**Chlorocebus sabaeus Forty-two-three domain containing 1 (FYTTD1)**

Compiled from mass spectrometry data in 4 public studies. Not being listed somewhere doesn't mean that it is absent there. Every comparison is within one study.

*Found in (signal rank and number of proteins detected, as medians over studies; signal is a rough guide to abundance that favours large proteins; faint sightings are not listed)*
COS-7 cells [rank 940 of 7900 (1 study)]
Vero E6 cells [rank 2000 of 5100 (2 studies, 1700 to 2400)]
Vero E6 cells (Chlorocebus sabaeus with Severe acute respiratory syndrome coronavirus 2) [rank 2400 of 4400 (3 studies, 1000 to 2900)]